SLC22A23 – Solute carrier family 22 member 23 in Sus scrofa

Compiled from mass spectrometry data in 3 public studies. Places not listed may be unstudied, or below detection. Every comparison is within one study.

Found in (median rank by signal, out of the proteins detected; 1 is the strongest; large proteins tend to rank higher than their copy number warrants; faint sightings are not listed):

  stomach pylorus; no. 1700 of 3000 (1 study)
  caudate nucleus; no. 3600 of 5100 (1 study)
  pancreatic ductal organoids; no. 5600 of 8300 (1 study)